## Proteome response of Salmonella Typhimurium to 1 mM 3-methylindole [1-260 of 521]

Salmonella Typhimurium SL1344 was grown for 4 h in high-salt Luria broth with 1 mM 3-methylindole (skatole) or with DMSO vehicle. Skatole is a gut microbial metabolite of tryptophan. Its extra methyl group makes it more lipophilic than indole, and it suppresses Salmonella invasion at lower concentrations than indole does.

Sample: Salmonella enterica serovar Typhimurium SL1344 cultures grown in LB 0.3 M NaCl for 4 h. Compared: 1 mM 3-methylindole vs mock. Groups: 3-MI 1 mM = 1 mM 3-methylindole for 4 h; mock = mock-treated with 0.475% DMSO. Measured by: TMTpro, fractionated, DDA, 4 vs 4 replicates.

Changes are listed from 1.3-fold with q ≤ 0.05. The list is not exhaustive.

Of 2446 proteins tested, 232 were higher and 289 lower in “3-MI 1 mM” than in “mock”.

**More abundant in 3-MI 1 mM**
id	protein name	fold change	same direction in
FQ312003.1_prot_CBW19108.1_3016	conserved hypothetical protein	7-fold	4/4
FQ312003.1_prot_CBW17554.1_1458	outer membrane protein	5.9-fold	4/4
FQ312003.1_prot_CBW17700.1_1604	hypothetical oxidoreductase	4.9-fold	4/4
FQ312003.1_prot_CBW17564.1_1468	hypothetical secreted hydrolase	4.2-fold	4/4
ramR	Regulation of MDR efflux	3.3-fold	4/4
yciG	conserved hypothetical protein	3.3-fold	4/4
ymdF	conserved hypothetical protein	3.1-fold	4/4
FQ312003.1_prot_CBW17538.1_1442	conserved hypothetical protein	3-fold	4/4
yecD	hypothetical hydrolase	3-fold	4/4
sodA	manganese superoxide dismutase	2.9-fold	4/4
slsA	conserved hypothetical protein	2.7-fold	4/4
sciZ	probable secreted protein (SPI-6 associated)	2.6-fold	4/4
acrE	acriflavine resistance protein E (protein envc)	2.5-fold	4/4
yebE	conserved hypothetical protein	2.4-fold	4/4
cueO	possible multicopper oxidase precursor	2.4-fold	4/4
nfnB	oxygen-insensitive NAD(P)H nitroreductase	2.3-fold	4/4
FQ312003.1_prot_CBW17553.1_1457	hypothetical exported protein	2.3-fold	4/4
FQ312003.1_prot_CBW18868.1_2776	hypothetical exported protein	2.3-fold	4/4
acrA	acriflavin resistance protein A precursor	2.3-fold	4/4
htrA	protease DO precursor	2.3-fold	4/4
yigI	conserved hypothetical protein	2.2-fold	4/4
deoB	phosphopentomutase	2.1-fold	4/4
yncD	probable TonB-dependent receptor YncD precursor	2.1-fold	4/4
spr	hypothetical lipoprotein	2.1-fold	2/2
hutH	histidine ammonia-lyase	2-fold	4/4
astA	arginine N-succinyltransferase	2-fold	3/3
yqjH	conserved hypothetical protein	2-fold	4/4
acnA	aconitate hydratase 1 (citrate hydro-lyase 1)	2-fold	4/4
ompX	outer membrane protein x precursor	2-fold	4/4
argDa	Acetylornithine/succinyldiaminopimelate aminotransferase	1.9-fold	4/4
ybhB	conserved hypothetical protein	1.9-fold	4/4
yiaD	hypothetical outer membrane protein	1.9-fold	4/4
adhP	alcohol dehydrogenase	1.9-fold	4/4
nemA	N-ethylmaleimide reductase	1.9-fold	4/4
rodA	serine/threonine protein kinase	1.9-fold	4/4
narH	respiratory nitrate reductase 1 beta chain	1.9-fold	4/4
cadA	lysine decarboxylase	1.9-fold	4/4
fadA	small (beta) subunit of the fatty acid-oxidizi	1.8-fold	4/4
FQ312003.1_prot_CBW17874.1_1779	conserved hypothetical protein	1.8-fold	4/4
FQ312003.1_prot_CBW20539.1_4453	hypothetical aldehyde dehydrogenase	1.8-fold	4/4
fadB	large (alpha) subunit of th	1.8-fold	4/4
FQ312003.1_prot_CBW17132.1_1033	hypothetical exported protein	1.8-fold	3/3
FQ312003.1_prot_CBW17611.1_1515	possible ATP-binding protein	1.8-fold	4/4
gabD	succinate-semialdehyde dehydrogenase	1.8-fold	4/4
narY	respiratory nitrate reductase 2 beta chain	1.8-fold	4/4
yciE	conserved hypothetical protein	1.8-fold	4/4
yhbO	conserved hypothetical protein	1.8-fold	4/4
hslS	heat shock protein B	1.8-fold	4/4
hslT	heat shock protein A	1.8-fold	4/4
astD	succinylglutamic semialdehyde dehydrogenase	1.8-fold	4/4
yliJ	glutathione s-transferase family protein	1.8-fold	4/4
smvA	methyl viologen resistance protein SmvA	1.8-fold	3/3
fbaB	fructose-bisphosphate aldolase class I	1.8-fold	4/4
ygaF	hypothetical GAB DTP gene cluster repressor	1.8-fold	4/4
glaH	Glutarate 2-hydroxylase	1.8-fold	4/4
katN	catalase	1.8-fold	4/4
deoD	purine nucleoside phosphorylase	1.7-fold	4/4
FQ312003.1_prot_CBW18011.2_1916	conserved hypothetical protein	1.7-fold	4/4
yceI	Hypothetical UPF0312 protein <ORFName> precursor.	1.7-fold	4/4
ycfQ	hypothetical TetR-family regulatory protein	1.7-fold	4/4
otsB	Trehalose-phosphate phosphatase	1.7-fold	4/4
hyaD2	hydrogenase 1 maturation protease	1.7-fold	4/4
narG	respiratory nitrate reductase 1 alpha chain	1.7-fold	4/4
mdaB	hypothetical oxidoreductase	1.7-fold	4/4
hutU	urocanate hydratase	1.7-fold	4/4
narZ	respiratory nitrate reductase 2 alpha chain	1.7-fold	4/4
sufD	conserved hypothetical protein	1.7-fold	4/4
yciF	conserved hypothetical protein	1.6-fold	4/4
fepA	ferrienterobactin receptor precursor	1.6-fold	4/4
FQ312003.1_prot_CBW18475.1_2382	hypothetical decarboxylase	1.6-fold	4/4
FQ312003.1_prot_CBW17292.1_1193	conserved hypothetical protein	1.6-fold	4/4
alr-a	Alanine racemase	1.6-fold	4/4
hyaF2	hydrogenase-1 operon protein HyaF2	1.6-fold	4/4
osmY	Putative periplasmic protein	1.6-fold	4/4
ybaW	conserved hypothetical protein	1.6-fold	4/4
gcpA	Biofilm formation in nutrient-deficient medium, ATM	1.6-fold	2/2
yaiA	conserved hypothetical protein	1.6-fold	2/2
trpR	probable trp operon repressor	1.6-fold	4/4
udp	uridine phosphorylase	1.6-fold	4/4
xylR	xylose operon regulatory protein	1.6-fold	4/4
nifJ	pyruvate	1.6-fold	4/4
btuE	hypothetical glutathione peroxidase/vitamin B12 transport periplasmic protein BtuE	1.6-fold	4/4
yohF	hypothetical oxidoreductase	1.6-fold	4/4
entE	2,3-dihydroxybenzoate-AMP ligase	1.6-fold	3/3
ubiC	chorismate lyase	1.6-fold	4/4
miaA	tRNA delta-2-isopentenylpyrophosphate (IPP) transferase	1.6-fold	4/4
acrB	acriflavin resistance protein B	1.6-fold	4/4
gdhA	NADP-specific glutamate dehydrogenase	1.6-fold	4/4
entF	enterobactin synthetase component F	1.6-fold	4/4
hypA	hydrogenase nickel incorporation protein (HypA)	1.6-fold	4/4
ycfS	hypothetical exported protein	1.6-fold	4/4
ybeL	conserved hypothetical protein	1.6-fold	4/4
FQ312003.1_prot_CBW17881.1_1786	hypothetical acetyltransferase	1.5-fold	4/4
gabT	4-aminobutyrate aminotransferase	1.5-fold	4/4
aceF	dihydrolipoamide acetyltransferase component (E2) of pyruvate dehydrogenase	1.5-fold	4/4
astB	succinylarginine dihydrolase	1.5-fold	4/4
ydcI	hypothetical LysR-family transcriptional regulatory protein	1.5-fold	4/4
yihX	hypothetical haloacid dehalogenase-like hydrolase	1.5-fold	4/4
malE	periplasmic maltose-binding protein	1.5-fold	4/4
FQ312003.1_prot_CBW17518.1_1422	hypothetical ABC transporter periplasmic binding protein	1.5-fold	4/4
tpx	Probable thiol peroxidase	1.5-fold	4/4
aceA	isocitrate lyase	1.5-fold	4/4
yhbW	possible monooxygenase	1.5-fold	4/4
blc	hypothetical lipoprotein	1.5-fold	4/4
FQ312003.1_prot_CBW17818.1_1723	hypothetical glutamate dehydrogenase	1.5-fold	4/4
ybaO	hypothetical transcriptional regulator	1.5-fold	4/4
gltA	citrate synthase	1.5-fold	4/4
tal	Transaldolase	1.5-fold	4/4
dadA	D-amino acid dehydrogenase small subunit	1.5-fold	4/4
yfhP	conserved hypothetical protein	1.5-fold	4/4
ppiA	peptidyl-prolyl cis-trans isomerase	1.5-fold	4/4
rpoS	RNA polymerase sigma subuni	1.5-fold	4/4
FQ312003.1_prot_CBW17584.1_1488	hypothetical hydrolase	1.5-fold	4/4
FQ312003.1_prot_CBW20265.1_4178	hypothetical exported protein	1.5-fold	4/4
FQ312003.1_prot_CBW18476.1_2383	hypothetical ion-channel protein	1.5-fold	4/4
FQ312003.1_prot_CBW17339.1_1240	exported protein	1.5-fold	4/4
hemF	Coproporphyrinogen III oxidase, aerobic	1.5-fold	4/4
ybdR	hypothetical zinc-dependant alcohol dehydrogenase	1.5-fold	4/4
sufC	hypothetical ABC transport ATP-binding subunit	1.5-fold	4/4
acs	acetyl-coenzyme A synthetase	1.5-fold	4/4
ompR	two-component response regulator OmpR	1.5-fold	4/4
nrdE	ribonucleoside-diphosphate reductase 2 alpha chain	1.5-fold	4/4
menG	menaquinone biosynthesis protein	1.5-fold	4/4
hisG	ATP phosphoribosyltransferase	1.5-fold	4/4
ptsI	phosphoenolpyruvate-protein phosphotransferase (ec 2.7.3.9) (phos	1.5-fold	4/4
ymfB	hypothetical mutT family protein	1.5-fold	4/4
yncB	hypothetical NADP-dependent oxidoreductase	1.4-fold	4/4
aceB	malate synthase A	1.4-fold	4/4
ndk	nucleoside diphosphate kinase (ndk)	1.4-fold	4/4
yfcG	hypothetical glutathione-S transferase	1.4-fold	4/4

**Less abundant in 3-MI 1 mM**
gene or accession	name	fold change	same direction in
sicA	type III secretion-associated chaperone	18-fold	4/4
sipB	pathogenicity island 1 Type III secretion system effector protein	18-fold	4/4
invJ	surface presentation of antigens protein (associated with type III secretion and virulence)	11-fold	4/4
sipA	Cell invasion protein SipA	11-fold	4/4
spaO	surface presentation of antigens protein (associated with type III secretion and virulence)	11-fold	4/4
sopA	Type III secretion system effector protein SopA-required for invasion and bacterial escape from the SCV	10-fold	4/4
sopB		9.4-fold	4/4
FQ312003.1_prot_CBW20529.1_4443	probable aspartate racemase	9-fold	4/4
sctB1	SPI-1 type 3 secretion system translocon protein SctB	9-fold	4/4
invA	secretory apparatus of type III secretion system	6.2-fold	4/4
sipD	pathogenicity island 1 Type III secretion system apparatus-part of the Translocon	5.9-fold	4/4
prgI	type III secretion system apparatus	5.5-fold	4/4
siiC	hypothetical type-I secretion protein	5.5-fold	4/4
sctL1	SPI-1 type 3 secretion system stator protein	5.4-fold	4/4
sopE	Type III secretion system effector protein, invasion-associated secreted protein-by rearranging the actin cytoskeleton and disrupting tight junctions	5.4-fold	2/2
prgH	type III secretion apparatus component	5.4-fold	4/4
sopD	Type III secretion system effector protein-involved in bacterial invasion, also promotes secretion or accumulation of fluid	5.4-fold	3/3
invH	SPI-1 type 3 secretion system pilotin	5.2-fold	4/4
invC	secretory apparatus ATP synthase (associated with virulence)	5.2-fold	4/4
pduS	propanediol utilization ferredoxin	5-fold	2/2
sptP	Type III secretion system effector protein, Inhibits Cdc42 and Ra	4.9-fold	4/4
torC	cytochrome c-type protein	4.8-fold	4/4
hybB	probable hydrogenase-2 cytochrome b subunit	4.7-fold	2/2
FQ312003.1_prot_CBW19658.1_3568	hypothetical anaerobic C4 dicarboxylate membrane transport protein	4.7-fold	4/4
siiE	large repetitive protein	4.6-fold	4/4
siiB	hypothetical integral membrane protein	4.6-fold	4/4
sirC	Transcriptional regulator SirC	4.5-fold	2/2
invB	chaperone protein for type III secretion system effectors	4.5-fold	4/4
tdcD	propionate kinase	4.5-fold	4/4
yjiH	hypothetical membrane protein	4.5-fold	4/4
napB	cytochrome c-type protein NapB precursor	4.4-fold	3/3
FQ312003.1_prot_CBW17359.1_1260	hypothetical outer membrane protein	4.3-fold	4/4
pduB	hypothetical propanediol utilization protein PduB	4.3-fold	4/4
pduE	diol dehydratase small subunit	4.2-fold	4/4
hilA	invasion protein regulator	4.2-fold	4/4
invG	type III secretion system secretory apparatus	4-fold	4/4
dhaB	glycerol dehydratase large subunit	4-fold	4/4
torA	trimethylamine-N-oxide reductase precursor	3.9-fold	4/4
potE	putrescine-ornithine antiporter	3.8-fold	2/2
slrP	Type III secretion system effector protein, leucine rich repeat-Acts as a ubiquitin ligase for thioredoxin. Also targets the ERdj3 chaperone of mammalian cells	3.8-fold	4/4
ccmF2	cytochrome C-type biogenesis protein	3.5-fold	4/4
sdaC	serine transporter	3.4-fold	4/4
FQ312003.1_prot_CBW19211.1_3119	hypothetical protein	3.3-fold	4/4
ccmC2	protoheme transport protein	3.3-fold	2/2
pduD	diol dehydratase medium subunit	3.3-fold	4/4
FQ312003.1_prot_CBW17060.1_961	hypothetical bacteriophage lipoprotein	3.2-fold	4/4
spaP	type III secretion system secretory apparatus	3.1-fold	3/3
tdcB	catabolic threonine dehydratase	3.1-fold	4/4
motA	motility protein A	2.9-fold	4/4
yhjA	probable cytochrome c peroxidase	2.9-fold	4/4
hypO	hydrogenase-2 small chain protein	2.9-fold	4/4
FQ312003.1_prot_CBW17663.1_1567	possible methyltransferase	2.9-fold	4/4
pduG	propanediol utilization protein	2.8-fold	4/4
pduA	hypothetical propanediol utilization protein	2.8-fold	4/4
dcuA	anaerobic C4-dicarboxylate transporter	2.7-fold	4/4
napC	cytochrome c-type protein NapC	2.7-fold	2/2
ompF	outer membrane protein F precursor	2.7-fold	4/4
ompN	outer membrane protein	2.6-fold	4/4
pduJ	propanediol utilization protein	2.6-fold	3/3
cbiK	sirohydrochlorin cobaltochelatase (ec 4.99.1.3)	2.6-fold	4/4
FQ312003.1_prot_CBW18593.2_2501	dimethyl sulfoxide reductase	2.6-fold	4/4
FQ312003.1_prot_CBW18385.1_2291	hypothetical receptor/regulator protein	2.6-fold	4/4
pipC	cell invasion protein	2.5-fold	4/4
fliS	flagellar protein FliS	2.5-fold	4/4
ompD	Outer membrane protein	2.5-fold	4/4
pagC	outer membrane invasion protein (PagC)	2.5-fold	2/2
iadA	probable isoaspartyl dipeptidase	2.4-fold	4/4
prgK	type III secretion system apparatus	2.4-fold	4/4
ilvC	ketol-acid reductoisomerase	2.4-fold	4/4
nupG	nucleoside permease nupg (nucleoside-transport system protein)	2.4-fold	4/4
FQ312003.1_prot_CBW17398.1_1299	hypothetical transporter	2.3-fold	3/3
caiF	transcriptional activator CaiF	2.3-fold	2/2
hybA	hydrogenase-2 small subunit	2.3-fold	4/4
FQ312003.1_prot_CBW20485.1_4399	arginine deiminase	2.2-fold	4/4
cydA	cytochrome d ubiquinol oxidase subunit I	2.2-fold	4/4
FQ312003.1_prot_CBW19663.1_3573	hypothetical membrane protein	2.2-fold	4/4
fliZ	FliZ protein	2.2-fold	4/4
dmsA1	hypothetical dimethyl sulphoxide reductase subunit	2.2-fold	4/4
asnA	asparagine synthetase A	2.2-fold	4/4
napA	probable nitrate reductase	2.1-fold	4/4
mgtB	Magnesium transport ATPase, P-type 2	2.1-fold	2/2
fliC	flagellin	2.1-fold	4/4
flgI	Flagellar P-ring protein precursor	2.1-fold	4/4
ydjN	hypothetical sodium:dicarboxylate symporter	2.1-fold	3/3
FQ312003.1_prot_CBW19287.1_3196	methyl-accepting chemotaxis protein II	2.1-fold	4/4
FQ312003.1_prot_CBW20484.1_4398	carbamate kinase	2.1-fold	4/4
cstAa	carbon starvation protein A	2.1-fold	4/4
aer	aerotaxis receptor protein	2.1-fold	4/4
fljB	flagellin	2.1-fold	4/4
cstAb	probable carbon starvation protein	2.1-fold	4/4
FQ312003.1_prot_CBW19660.1_3570	hypothetical phosphosugar-binding protein	2-fold	4/4
FQ312003.1_prot_CBW20329.1_4242	hypothetical anaerobic dimethyl sulfoxide reductase chain A	2-fold	4/4
cbiA	Cobyrinic acid A,C-diamide synthase.	2-fold	3/3
tcp	methyl-accepting chemotaxis citrate transducer	2-fold	4/4
pduP	hypothetical CoA-dependent proprionaldehyde dehydrogenase	2-fold	4/4
motB	motility protein B	2-fold	4/4
lctP	L-lactate permease	2-fold	4/4
yijP	hypothetical membrane protein	2-fold	4/4
hybC	hydrogenase-2 large subunit	2-fold	4/4
pgtB	phosphoglycerate transport system sensor protein PgtB	1.9-fold	4/4
fliM	flagellar motor switch protein FliM	1.9-fold	4/4
dmsC	anaerobic dimethyl sulfoxide reductase chain C	1.9-fold	4/4
pyrI	aspartate carbamoyltransferase regulatory subunit	1.9-fold	4/4
FQ312003.1_prot_CBW19324.1_3233	PTS system fructose-specific EIIbc component	1.9-fold	2/2
sbp	periplasmic sulphate binding protein	1.9-fold	2/2
dmsA2	hypothetical dimethyl sulphoxide reductase subunit	1.9-fold	4/4
cydB	cytochrome d ubiquinol oxidase subunit II	1.9-fold	4/4
nanA	N-acetylneuraminate lyase	1.9-fold	4/4
ccmG2	cytochrome C-type biogenesis protein	1.9-fold	3/3
cbiL	cobalt-precorrin-2 C(20)-methyltransferase	1.9-fold	4/4
fliB	lysine-N-methylase (ec 2.1.1.-) (lysine N-methyltransferase)	1.9-fold	4/4
fdoI	formate dehydrogenase-O gamma subunit	1.8-fold	4/4
dmsA	anaerobic dimethyl sulfoxide reductase chain A	1.8-fold	4/4
ybaL	hypothetical transport protein	1.8-fold	4/4
hypC	hydrogenase isoenzymes formation protein HypC	1.8-fold	2/2
dctA	C4-dicarboxylate transport protein	1.8-fold	4/4
SC4B5.11c	hypothetical formate dehydrogenase H	1.8-fold	2/2
cbiG	cobalamin biosynthesis protein	1.8-fold	4/4
cbiH	precorrin-3 C17-methyltransferase	1.8-fold	4/4
cheR	chemotaxis protein methyltransferase	1.8-fold	3/3
carB	carbamoyl-phosphate synthase	1.8-fold	4/4
cheW	purine binding chemotaxis protein	1.8-fold	4/4
mdoB	hypothetical phosphoglycerol transferase	1.8-fold	4/4
FQ312003.1_prot_CBW18044.1_1949	capsid related protein	1.8-fold	3/3
yidE	hypothetical membrane protein	1.8-fold	3/3
FQ312003.1_prot_CBW19657.1_3567	L-asparginase	1.8-fold	2/2
cheA	chemotaxis protein CheA	1.8-fold	4/4
FQ312003.1_prot_CBW19225.1_3133	methyl-accepting chemotaxis protein	1.8-fold	4/4
FQ312003.1_prot_CBW20483.1_4397	ornithine carbamoyltransferase	1.8-fold	4/4
FQ312003.1_prot_CBW20521.1_4435	hypothetical inner membrane protein	1.8-fold	4/4

SPI-1 secretion apparatus and effector proteins fall most, with SicA and SipB both about 18-fold lower. Proteins of anaerobic respiration such as TorC and the hydrogenase-2 subunit HybB also decrease. On the rise are the multidrug efflux components AcrA and AcrE, the efflux regulator RamR, manganese superoxide dismutase SodA and the periplasmic protease HtrA, pointing to envelope and oxidative stress.